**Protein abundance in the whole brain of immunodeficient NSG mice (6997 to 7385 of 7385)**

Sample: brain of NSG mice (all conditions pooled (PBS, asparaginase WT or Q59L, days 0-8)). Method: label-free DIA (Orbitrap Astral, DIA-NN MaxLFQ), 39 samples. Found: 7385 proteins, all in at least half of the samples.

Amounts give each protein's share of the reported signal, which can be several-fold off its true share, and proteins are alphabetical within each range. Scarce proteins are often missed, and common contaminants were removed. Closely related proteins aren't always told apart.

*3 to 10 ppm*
Abcc10 (ATP-binding cassette sub-family C member 10) [Q8R4P9]; Abcd4 (Lysosomal cobalamin transporter ABCD4) [O89016]; Acvr1c (Activin receptor type-1C) [Q8K348]; Adprm (Manganese-dependent ADP-ribose/CDP-alcohol diphosphatase) [Q99KS6]; Afap1l2 (Actin filament-associated protein 1-like 2) [Q5DTU0]; Amer3 (APC membrane recruitment protein 3) [Q6NS69]; Ankzf1 (tRNA endonuclease ANKZF1) [Q80UU1]; Ap5m1 (AP-5 complex subunit mu-1) [Q8BJ63]; Arhgap45 (Rho GTPase-activating protein 45) [Q3TBD2]; Atg4c (Cysteine protease ATG4C) [Q811C2]; Atp7a (Copper-transporting ATPase 1) [Q64430]; Bbs4 (BBSome complex member BBS4) [Q8C1Z7]; Bcl9l (B-cell CLL/lymphoma 9-like protein) [Q67FY2]; Bud13 (BUD13 homolog) [Q8R149]; Cactin (Splicing factor Cactin) [Q9CS00]; Calcrl (Calcitonin gene-related peptide type 1 receptor) [Q9R1W5]; Carns1 (Carnosine synthase 1) [Q6ZPS2]; Ccdc117 (Coiled-coil domain-containing protein 117) [Q6PB51]; Ccdc134 (Coiled-coil domain-containing protein 134) [Q8C7V8]; Ccdc86 (Coiled-coil domain-containing protein 86) [Q9JJ89]; Ccnh (Cyclin-H) [Q61458]; Cd63 (CD63 antigen) [P41731]; Cdc123 (Translation initiation factor eIF2 assembly protein) [Q8CII2]; Cep135 (Centrosomal protein of 135 kDa) [Q6P5D4]; Chd2 (Chromodomain-helicase-DNA-binding protein 2) [E9PZM4]; Ciao1 (Probable cytosolic iron-sulfur protein assembly protein CIAO1) [Q99KN2]; Cmss1 (Protein CMSS1) [Q9CZT6].
Cnot11 (CCR4-NOT transcription complex subunit 11) [Q9CWN7]; Col14a1 (Collagen alpha-1(XIV) chain) [Q80X19]; Cpb2 (Carboxypeptidase B2) [Q9JHH6]; Crtc3 (CREB-regulated transcription coactivator 3) [Q91X84]; Cwc22 (Pre-mRNA-splicing factor CWC22 homolog) [Q8C5N3]; Dcbld2 (Discoidin, CUB and LCCL domain-containing protein 2) [Q91ZV3]; Dcp1b (mRNA-decapping enzyme 1B) [Q3U564]; Ddn (Dendrin) [Q80TS7]; Dennd3 (DENN domain-containing protein 3) [A2RT67]; Dhx37 (DEAH (Asp-Glu-Ala-His) box polypeptide 37) [Q6NZL1]; Dicer1 (Endoribonuclease Dicer) [Q8R418]; Dock6 (Dedicator of cytokinesis protein 6) [Q8VDR9]; Echdc3 (Enoyl-CoA hydratase domain-containing protein 3, mitochondrial) [Q9D7J9]; Efcab14 (EF-hand calcium-binding domain-containing protein 14) [Q8BGQ6]; Eln (Elastin) [P54320]; Enc1 (Ectoderm-neural cortex protein 1) [O35709]; Epha6 (Ephrin type-A receptor 6) [Q62413]; Epn3 (Epsin-3) [Q91W69]; Erf (ETS domain-containing transcription factor ERF) [P70459]; Fam135b (Protein FAM135B) [Q9DAI6]; Fbxw17 (F-box and WD-40 domain protein 17) [Q8CFE8]; Flcn (Folliculin) [Q8QZS3]; Ftsj3 (pre-rRNA 2'-O-ribose RNA methyltransferase FTSJ3) [Q9DBE9]; Fut9 (4-galactosyl-N-acetylglucosaminide 3-alpha-L-fucosyltransferase 9) [O88819]; Gatc (Glutamyl-tRNA(Gln) amidotransferase subunit C, mitochondrial) [Q8CBY0]; Gbp5 (Guanylate-binding protein 5) [Q8CFB4]; Glce (D-glucuronyl C5-epimerase) [Q9EPS3].
Golm1 (Golgi membrane protein 1) [Q91XA2]; Grtp1 (Growth hormone-regulated TBC protein 1) [Q9D3N8]; Gstm6 (Glutathione S-transferase Mu 6) [O35660]; Heatr5a (HEAT repeat-containing protein 5A) [Q5PRF0]; Helz (Probable helicase with zinc finger domain) [Q6DFV5]; Hltf (Helicase-like transcription factor) [Q6PCN7]; Hook2 (Protein Hook homolog 2) [Q7TMK6]; Hs6st1 (Heparan-sulfate 6-O-sulfotransferase 1) [Q9QYK5]; Ifit1 (Antiviral innate immune response effector IFIT1) [Q64282]; Ifitm3 (Interferon-induced transmembrane protein 3) [Q9CQW9]; Ift56 (Intraflagellar transport protein 56) [Q8BS45]; Ints14 (Integrator complex subunit 14) [Q8R3P6]; Kdm3a (Lysine-specific demethylase 3A) [Q6PCM1]; Kif21b (Kinesin-like protein KIF21B) [Q9QXL1]; Kin (DNA/RNA-binding protein KIN17) [Q8K339]; Klkb1 (Plasma kallikrein) [P26262]; Kmt2a (Histone-lysine N-methyltransferase 2A) [P55200]; Kmt2b (Histone-lysine N-methyltransferase 2B) [O08550]; Lag3 (Lymphocyte activation gene 3 protein) [Q61790]; Ldlrap1 (Low density lipoprotein receptor adapter protein 1) [Q8C142]; Lpin1 (Phosphatidate phosphatase LPIN1) [Q91ZP3]; Map3k13 (Mitogen-activated protein kinase kinase kinase 13) [Q1HKZ5]; Marchf6 (E3 ubiquitin-protein ligase MARCHF6) [Q6ZQ89]; Mast2 (Microtubule-associated serine/threonine-protein kinase 2) [Q60592]; Mdm1 (Nuclear protein MDM1) [Q9D067]; Mdm4 (Protein Mdm4) [O35618]; Med12 (Mediator of RNA polymerase II transcription subunit 12) [A2AGH6].
Med14 (Mediator of RNA polymerase II transcription subunit 14) [A2ABV5]; Med16 (Mediator of RNA polymerase II transcription subunit 16) [Q6PGF3]; Med19 (Mediator of RNA polymerase II transcription subunit 19) [Q8C1S0]; Mier1 (Mesoderm induction early response protein 1) [Q5UAK0]; Mrc2 (C-type mannose receptor 2) [Q64449]; Msl1 (Male-specific lethal 1 homolog) [Q6PDM1]; Mthfsl (5-formyltetrahydrofolate cyclo-ligase) [L7N466]; Mtrfr (Mitochondrial translation release factor in rescue) [Q80VP5]; Naaladl2 (N-acetylated alpha-linked acidic dipeptidase-like 2) [A0A0N4SUJ3]; Natd1 (Protein NATD1) [Q9DBW3]; Nav3 (Neuron navigator 3) [Q80TN7]; Nbr1 (Next to BRCA1 gene 1 protein) [P97432]; Ncf2 (Neutrophil cytosol factor 2) [O70145]; Nfkb2 (Nuclear factor NF-kappa-B p100 subunit) [Q9WTK5]; Nkap (NF-kappa-B-activating protein) [Q9D0F4]; Nop9 (Nucleolar protein 9) [Q8BMC4]; Notch2 (Neurogenic locus notch homolog protein 2) [O35516]; Nsmaf (Protein FAN) [O35242]; Ntpcr (Cancer-related nucleoside-triphosphatase homolog) [Q9CQA9]; Osbpl5 (Oxysterol-binding protein-related protein 5) [Q9ER64]; Pabir1 (P2R1A-PPP2R2A-interacting phosphatase regulator 1) [Q9DB52]; Pacc1 (Proton-activated chloride channel) [Q9D771]; Parp4 (Protein mono-ADP-ribosyltransferase PARP4) [E9PYK3]; Pcdhga4 (Protocadherin gamma-A4) [Q91XY4]; Pcolce (Procollagen C-endopeptidase enhancer 1) [Q61398]; Pdia5 (Protein disulfide-isomerase A5) [Q921X9]; Peg3 (Paternally-expressed gene 3 protein) [Q3URU2].
Pex39 (Peroxisomal biogenesis factor 39) [Q9D727]; Pik3cd (Phosphatidylinositol 4,5-bisphosphate 3-kinase catalytic subunit delta isoform) [O35904]; Plekhm1 (Pleckstrin homology domain-containing family M member 1) [Q7TSI1]; Plpp1 (Phospholipid phosphatase 1) [Q61469]; Polr2j (DNA-directed RNA polymerase II subunit RPB11) [O08740]; Pphln1 (Periphilin-1) [Q8K2H1]; Ppp2r1b (Serine/threonine-protein phosphatase 2A 65 kDa regulatory subunit A beta isoform) [Q7TNP2]; Prkd1 (Serine/threonine-protein kinase D1) [Q62101]; Prr18 (Proline-rich protein 18) [Q6PAN7]; Ptcd1 (Pentatricopeptide repeat-containing protein 1, mitochondrial) [Q8C2E4]; Q0VG49 (Uncharacterized protein C15orf61 homolog); Qprt (Nicotinate-nucleotide pyrophosphorylase [carboxylating]) [Q91X91]; R3hcc1l (Coiled-coil domain-containing protein R3HCC1L) [Q8BJM3]; Rai1 (Retinoic acid-induced protein 1) [Q61818]; Ralgapa2 (Ral GTPase-activating protein subunit alpha-2) [A3KGS3]; Ralgps2 (Ras-specific guanine nucleotide-releasing factor RalGPS2) [Q9ERD6]; Rapgefl1 (Rap guanine nucleotide exchange factor-like 1) [Q68EF8]; Rbm19 (Probable RNA-binding protein 19) [Q8R3C6]; Rdh12 (Retinol dehydrogenase 12) [Q8BYK4]; Reep5 (Receptor expression-enhancing protein 5) [Q60870]; Rex1bd (Required for excision 1-B domain-containing protein) [Q9CYZ6]; Rfc1 (Replication factor C subunit 1) [P35601]; Rfesd (Rieske domain-containing protein) [Q8K2P6]; Rnpc3 (RNA-binding region-containing protein 3) [Q3UZ01]; Rpp25 (Ribonuclease P protein subunit p25) [Q91WE3]; Rrm2 (Ribonucleoside-diphosphate reductase subunit M2) [P11157]; Scaf4 (SR-related and CTD-associated factor 4) [Q7TSH6].
Senp3 (Sentrin-specific protease 3) [Q9EP97]; Serpina3i (Serine (or cysteine) peptidase inhibitor, clade A, member 3I) [D3Z450]; Setdb1 (Histone-lysine N-methyltransferase SETDB1) [O88974]; Sf3b4 (Splicing factor 3B subunit 4) [Q8QZY9]; Sgcd (Delta-sarcoglycan) [P82347]; Sh3bp5l (SH3 domain-binding protein 5-like) [Q99LH9]; Shroom1 (Protein Shroom1) [Q5SX79]; Sirt1 (NAD-dependent protein deacetylase sirtuin-1) [Q923E4]; Slain1 (SLAIN motif-containing protein 1) [Q68FF7]; Slc15a4 (Solute carrier family 15 member 4) [Q91W98]; Slc16a3 (Monocarboxylate transporter 4) [P57787]; Slc2a4 (Solute carrier family 2, facilitated glucose transporter member 4) [P14142]; Slc35a1 (CMP-sialic acid transporter) [Q61420]; Slc35d1 (Nucleotide sugar transporter SLC35D1) [A2AKQ0]; Slfn5 (Schlafen family member 5) [Q8CBA2]; Slx9 (Ribosome biogenesis protein SLX9 homolog) [P58468]; Smc6 (Structural maintenance of chromosomes protein 6) [Q924W5]; Snx33 (Sorting nexin-33) [Q4VAA7]; Sowaha (Ankyrin repeat domain-containing protein SOWAHA) [Q8BLS7]; Sp3 (Transcription factor Sp3) [O70494]; Sppl2b (Signal peptide peptidase-like 2B) [Q3TD49]; Spry4 (Protein sprouty homolog 4) [Q9WTP2]; Srfbp1 (Serum response factor-binding protein 1) [Q9CZ91]; Ssh1 (Protein phosphatase Slingshot homolog 1) [Q76I79]; St7 (Suppressor of tumorigenicity 7 protein) [Q99M96]; St8sia1 (Alpha-N-acetylneuraminide alpha-2,8-sialyltransferase) [Q64687]; Stxbp4 (Syntaxin-binding protein 4) [Q9WV89].
Surf2 (Surfeit locus protein 2) [P09926]; Taf2 (Transcription initiation factor TFIID subunit 2) [Q8C176]; Taf4 (TATA-box binding protein associated factor 4) [E9QAP7]; Tbc1d12 (TBC1 domain family member 12) [Q6A039]; Tbc1d19 (TBC1 domain family, member 19) [Q8VDV7]; Tbc1d32 (Protein broad-minded) [Q3URV1]; Tdp1 (Tyrosyl-DNA phosphodiesterase 1) [Q8BJ37]; Tgfbi (Transforming growth factor-beta-induced protein ig-h3) [P82198]; Tmem119 (Transmembrane protein 119) [Q8R138]; Tmem192 (Transmembrane protein 192) [Q9CXT7]; Tmem59 (Transmembrane protein 59) [Q9QY73]; Traf2 (TNF receptor-associated factor 2) [P39429]; Trex1 (Three-prime repair exonuclease 1) [Q91XB0]; Trim24 (Transcription intermediary factor 1-alpha) [Q64127]; Trim65 (E3 ubiquitin-protein ligase TRIM65) [Q8BFW4]; Tsc22d2 (TSC22 domain family protein 2) [E9Q7M2]; Tsr1 (Pre-rRNA-processing protein TSR1 homolog) [Q5SWD9]; Tut1 (Speckle targeted PIP5K1A-regulated poly(A) polymerase) [Q8R3F9]; Usp38 (Ubiquitin carboxyl-terminal hydrolase 38) [Q8BW70]; Utp3 (Something about silencing protein 10) [Q9JI13]; Utp6 (U3 small nucleolar RNA-associated protein 6 homolog) [Q8VCY6]; Uxs1 (UDP-glucuronic acid decarboxylase 1) [Q91XL3]; Wdr55 (WD repeat-containing protein 55) [Q9CX97]; Zcchc24 (Zinc finger CCHC domain-containing protein 24) [B2RVL6]; Zdhhc3 (Palmitoyltransferase ZDHHC3) [Q8R173]; Zfyve26 (Zinc finger FYVE domain-containing protein 26) [Q5DU37]; Znf318 (Zinc finger protein 318) [Q99PP2].
Znhit2 (Zinc finger HIT domain-containing protein 2) [Q9QY66]; Zwint (Outer kinetochore KNL1 complex subunit ZWINT) [Q9CQU5].

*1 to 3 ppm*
AI182371 (Expressed sequence AI182371) [A2AS37]; Alk (ALK tyrosine kinase receptor) [P97793]; Ambra1 (Activating molecule in BECN1-regulated autophagy protein 1) [A2AH22]; Ankrd52 (Serine/threonine-protein phosphatase 6 regulatory ankyrin repeat subunit C) [Q8BTI7]; Ano3 (Anoctamin-3) [A2AHL1]; Ap4b1 (AP-4 complex subunit beta-1) [Q9WV76]; Apba3 (Amyloid-beta A4 precursor protein-binding family A member 3) [O88888]; Aptx (Aprataxin) [Q7TQC5]; Arhgap18 (Rho GTPase-activating protein 18) [Q8K0Q5]; Arhgap42 (Rho GTPase-activating protein 42) [B2RQE8]; Armcx1 (Armadillo repeat-containing X-linked protein 1) [Q9CX83]; Asdurf (Asnsd1 upstream reading frame) [A0A494BB10].
Atf7ip (Activating transcription factor 7-interacting protein 1) [Q7TT18]; Aven (Cell death regulator Aven) [Q9D9K3]; Bcar3 (Breast cancer anti-estrogen resistance protein 3 homolog) [Q9QZK2]; Bche (Cholinesterase) [Q03311]; Bcl11b (B-cell lymphoma/leukemia 11B) [Q99PV8]; Bcl9 (B-cell CLL/lymphoma 9 protein) [Q9D219]; Bicral (BRD4-interacting chromatin-remodeling complex-associated protein-like) [Q8CHH5]; Blnk (B-cell linker protein) [Q9QUN3]; Brd1 (Bromodomain-containing protein 1) [G5E8P1]; Brd9 (Bromodomain-containing protein 9) [Q3UQU0]; Cacna1h (Voltage-dependent T-type calcium channel subunit alpha-1H) [O88427]; Capg (Macrophage-capping protein) [P24452].
Ccdc149 (Coiled-coil domain containing 149) [F6V035]; Ccdc174 (Coiled-coil domain-containing protein 174) [Q3U155]; Ccdc88c (Protein Daple) [Q6VGS5]; Ccdc97 (Coiled-coil domain-containing protein 97) [Q9DBT3]; Ccnk (Cyclin-K) [O88874]; Ccnl1 (Cyclin-L1) [Q52KE7]; Cdan1 (Codanin-1) [Q8CC12]; Cdk19 (Cyclin-dependent kinase 19) [Q8BWD8]; Cebpz (CCAAT/enhancer-binding protein zeta) [P53569]; Cep68 (Centrosomal protein of 68 kDa) [Q8C0D9]; Cfd (Complement factor D) [P03953]; Churc1 (Protein Churchill) [Q6DG52].
Cspp1 (Centrosome and spindle pole associated protein 1) [B2RX88]; Dcaf13 (DDB1- and CUL4-associated factor 13) [Q6PAC3]; Dctpp1 (dCTP pyrophosphatase 1) [Q9QY93]; Ddx31 (ATP-dependent DNA helicase DDX31) [Q6NZQ2]; Ddx51 (ATP-dependent RNA helicase DDX51) [Q6P9R1]; Ddx59 (Probable ATP-dependent RNA helicase DDX59) [Q9DBN9]; Dgcr6 (Protein DGCR6) [O35347]; Dmac2 (Distal membrane-arm assembly complex protein 2) [Q9D7K5]; Dnmbp (Dynamin-binding protein) [Q6TXD4]; Dtnbp1 (Dysbindin) [Q91WZ8]; Dusp10 (Dual specificity protein phosphatase 10) [Q9ESS0]; Dusp22 (Dual specificity protein phosphatase 22) [Q99N11].
Dut (Deoxyuridine 5'-triphosphate nucleotidohydrolase) [Q9CQ43]; Dync2li1 (Cytoplasmic dynein 2 light intermediate chain 1) [Q8K0T2]; Dyrk1b (Dual specificity tyrosine-phosphorylation-regulated kinase 1B) [Q9Z188]; Eeig2 (EEIG family member 2) [Q8BQS4]; Egr1 (Early growth response protein 1) [P08046]; Eif2ak4 (eIF-2-alpha kinase GCN2) [Q9QZ05]; Eloa (Elongin-A) [Q8CB77]; Emilin1 (EMILIN-1) [Q99K41]; Ephb6 (Ephrin type-B receptor 6) [O08644]; Fam3a (Protein FAM3A) [Q9D8T0]; Fam76a (Protein FAM76A) [Q922G2]; Fbxo30 (F-box only protein 30) [Q8BJL1].
Fbxo9 (F-box only protein 9) [Q8BK06]; Fez2 (Fasciculation and elongation protein zeta-2) [Q6TYB5]; Fkrp (Ribitol 5-phosphate transferase FKRP) [Q8CG64]; Foxp1 (Forkhead box protein P1) [P58462]; Frat1 (Proto-oncogene FRAT1) [P70339]; Gle1 (mRNA export factor GLE1) [Q8R322]; Gmeb1 (Glucocorticoid modulatory element-binding protein 1) [Q9JL60]; Golt1b (Vesicle transport protein GOT1B) [Q9CR60]; Gpatch2 (G patch domain-containing protein 2) [Q7TQC7]; Gpn1 (GPN-loop GTPase 1) [Q8VCE2]; Gps2 (G protein pathway suppressor 2) [Q921N8]; Gramd2b (GRAM domain-containing protein 2B) [Q6PEM6].
Gtpbp10 (GTP-binding protein 10) [Q8K013]; Heca (Hdc homolog, cell cycle regulator) [Q3V1N5]; Hira (Protein HIRA) [Q61666]; Hrh1 (Histamine H1 receptor) [P70174]; Hycc1 (Hyccin) [Q6P9N1]; Ift88 (Intraflagellar transport protein 88 homolog) [Q61371]; Igfbp5 (Insulin-like growth factor-binding protein 5) [Q07079]; Ints2 (Integrator complex subunit 2) [Q80UK8]; Itgb1bp1 (Integrin beta-1-binding protein 1) [O35671]; Jmjd1c (Probable JmjC domain-containing histone demethylation protein 2C) [Q69ZK6]; Jmjd7 (Bifunctional peptidase and (3S)-lysyl hydroxylase Jmjd7) [P0C872]; Kctd7 (BTB/POZ domain-containing protein KCTD7) [Q8BJK1].
Kdm5c (Lysine-specific demethylase 5C) [P41230]; Kirrel1 (Kin of IRRE-like protein 1) [Q80W68]; Klhl36 (Kelch-like protein 36) [Q8R124]; Kmt2d (Histone-lysine N-methyltransferase 2D) [Q6PDK2]; Kri1 (Protein KRI1 homolog) [Q8VDQ9]; Kxd1 (KxDL motif-containing protein 1) [Q80XH1]; Lamc3 (Laminin subunit gamma-3) [Q9R0B6]; Lipt1 (Lipoyl amidotransferase LIPT1, mitochondrial) [Q8VCM4]; Lratd1 (Protein LRATD1) [Q9D650]; LRWD1 (Leucine-rich repeat and WD repeat-containing protein 1) [Q8BUI3]; Mafg (Transcription factor MafG) [O54790]; Magee2 (MAGE family member E2) [Q52KG3].
Map2k3 (Dual specificity mitogen-activated protein kinase kinase 3) [O09110]; Map3k3 (Mitogen-activated protein kinase kinase kinase 3) [Q61084]; Mau2 (MAU2 chromatid cohesion factor homolog) [Q9D2X5]; Mcrs1 (Microspherule protein 1) [Q99L90]; Med6 (Mediator of RNA polymerase II transcription subunit 6) [Q921D4]; Mga (MAX gene-associated protein) [A2AWL7]; Mlh1 (DNA mismatch repair protein Mlh1) [Q9JK91]; Mmtag2 (Multiple myeloma tumor-associated protein 2 homolog) [Q99LX5]; Mocs1 (Molybdenum cofactor biosynthesis protein 1) [Q5RKZ7]; Moxd1 (DBH-like monooxygenase protein 1) [Q9CXI3]; Mphosph6 (M-phase phosphoprotein 6) [Q9D1Q1]; Mrpl33 (Large ribosomal subunit protein bL33m) [Q9CQP0].
Msl2 (E3 ubiquitin-protein ligase MSL2) [Q69ZF8]; Mthfr (Methylenetetrahydrofolate reductase (NADPH)) [Q9WU20]; Mthfsd (Methenyltetrahydrofolate synthase domain-containing protein) [Q3URQ7]; Myt1l (Myelin transcription factor 1-like protein) [P97500]; Nfx1 (Transcriptional repressor NF-X1) [B1AY10]; Nfya (Nuclear transcription factor Y subunit alpha) [P23708]; Nol10 (Nucleolar protein 10) [Q5RJG1]; Npdc1 (Neural proliferation differentiation and control protein 1) [Q64322]; Nsmce3 (Non-structural maintenance of chromosomes element 3 homolog) [Q9CPR8]; Parp2 (Poly [ADP-ribose] polymerase 2) [O88554]; Pex10 (Peroxisome biogenesis factor 10) [B1AUE5]; Pgpep1 (Pyroglutamyl-peptidase 1) [Q9ESW8].
Phf23 (PHD finger protein 23) [Q8BSN5]; Pmvk (Phosphomevalonate kinase) [Q9D1G2]; Pnma3 (Paraneoplastic antigen Ma3 homolog) [Q8JZW8]; Pold3 (DNA polymerase delta subunit 3) [Q9EQ28]; Pole (DNA polymerase epsilon catalytic subunit A) [Q9WVF7]; Polr3b (DNA-directed RNA polymerase III subunit RPC2) [P59470]; Pomgnt1 (Protein O-linked-mannose beta-1,2-N-acetylglucosaminyltransferase 1) [Q91X88]; Pop4 (Ribonuclease P protein subunit p29) [Q9CR08]; Prkrip1 (PRKR-interacting protein 1) [Q9CWV6]; Ptp4a3 (Protein tyrosine phosphatase type IVA 3) [Q9D658]; Pyroxd1 (Pyridine nucleotide-disulfide oxidoreductase domain-containing protein 1) [Q3TMV7]; Rbm34 (RNA-binding protein 34) [Q8C5L7].
Rbm45 (RNA-binding protein 45) [Q8BHN5]; Rc3h2 (Roquin-2) [P0C090]; Rere (Arginine-glutamic acid dipeptide repeats protein) [Q80TZ9]; Rfx5 (DNA-binding protein Rfx5) [Q9JL61]; Ric1 (Guanine nucleotide exchange factor subunit RIC1) [Q69ZJ7]; Rnaseh2b (Ribonuclease H2 subunit B) [Q80ZV0]; Rpp38 (Ribonuclease P protein subunit p38) [Q80UU2]; Rsbn1 (Lysine-specific demethylase 9) [Q80T69]; Rspry1 (RING finger and SPRY domain-containing protein 1) [Q8BVR6]; Rundc1 (RUN domain-containing protein 1) [Q0VDN7]; Rusc1 (AP-4 complex accessory subunit RUSC1) [Q8BG26]; Sema6a (Semaphorin-6A) [O35464].
Sema6d (Semaphorin-6D) [Q76KF0]; Sft2d2 (Vesicle transport protein SFT2B) [Q8VD57]; Shprh (E3 ubiquitin-protein ligase SHPRH) [Q7TPQ3]; Slc19a1 (Reduced folate transporter) [P41438]; Slc19a3 (Thiamine transporter 2) [Q99PL8]; Slc22a5 (Organic cation/carnitine transporter 2) [Q9Z0E8]; Slc25a28 (Mitoferrin-2) [Q8R0Z5]; Slc9a8 (Sodium/hydrogen exchanger 8) [Q8R4D1]; Slco1a4 (Solute carrier organic anion transporter family member 1A4) [Q9EP96]; Slco2b1 (Solute carrier organic anion transporter family member 2B1) [Q8BXB6]; Slit2 (Slit homolog 2 protein) [Q9R1B9]; Slu7 (Pre-mRNA-splicing factor SLU7) [Q8BHJ9].
Smad5 (Mothers against decapentaplegic homolog 5) [P97454]; Snupn (Snurportin-1) [Q80W37]; Snx10 (Sorting nexin-10) [Q9CWT3]; Sphk1 (Sphingosine kinase 1) [Q8CI15]; Spns1 (Protein spinster homolog 1) [Q8R0G7]; Srebf2 (Sterol regulatory element-binding protein 2) [Q3U1N2]; St3gal3 (CMP-N-acetylneuraminate-beta-1,4-galactoside alpha-2,3-sialyltransferase) [P97325]; Suco (SUN domain-containing ossification factor) [Q8C341]; Syf2 (Pre-mRNA-splicing factor SYF2) [Q9D198]; Syt10 (Synaptotagmin-10) [Q9R0N4]; Tada2b (Transcriptional adaptor 2B) [D3YW26]; Tada3 (Transcriptional adapter 3) [Q8R0L9].
Thnsl2 (Threonine synthase-like 2) [Q80W22]; Tmem129 (E3 ubiquitin-protein ligase TM129) [Q8K304]; Tmem200a (Transmembrane protein 200A) [Q8C817]; Tmem271rt (Transmembrane 217, retrotransposed) [A0A1Y7VLQ2]; Tmem97 (Sigma intracellular receptor 2) [Q8VD00]; Tnrc6c (Trinucleotide repeat-containing gene 6C protein) [Q3UHC0]; Tor1b (Torsin-1B) [Q9ER41]; Tram1 (Translocating chain-associated membrane protein 1) [Q91V04]; Trim44 (Tripartite motif-containing protein 44) [Q9QXA7]; Trpm7 (Transient receptor potential cation channel subfamily M member 7) [Q923J1]; Ttc28 (Tetratricopeptide repeat protein 28) [Q80XJ3]; Ubtd2 (Ubiquitin domain-containing protein 2) [Q6PGH0].
Usp45 (Ubiquitin carboxyl-terminal hydrolase 45) [Q8K387]; Utp18 (U3 small nucleolar RNA-associated protein 18 homolog) [Q5SSI6]; Wdr19 (WD repeat-containing protein 19) [Q3UGF1]; Wdr75 (WD repeat-containing protein 75) [Q3U821]; Wrap73 (WD repeat-containing protein WRAP73) [Q9JM98]; Xaf1 (XIAP-associated factor 1) [Q5NBU8]; Yeats2 (YEATS domain-containing protein 2) [Q3TUF7]; Zc3hc1 (Zinc finger C3HC-type protein 1) [Q80YV2]; Zdhhc8 (Palmitoyltransferase ZDHHC8) [Q5Y5T5]; Zeb1 (Zinc finger E-box-binding homeobox 1) [Q64318]; Zfp869 (Zinc finger protein 869) [Q9DC47]; Zgpat (Zinc finger CCCH-type with G patch domain-containing protein) [Q8VDM1].
Znf532 (Zinc finger protein 532) [Q6NXK2]; Znf622 (Cytoplasmic 60S subunit biogenesis factor ZNF622) [Q91VY9].

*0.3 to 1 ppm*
Emsy (BRCA2-interacting transcriptional repressor EMSY) [Q8BMB0]; Gtf2h1 (General transcription factor IIH subunit 1) [Q9DBA9]; Rlim (E3 ubiquitin-protein ligase RLIM) [Q9WTV7]; Znf280d (Zinc finger protein 280D) [Q68FE8].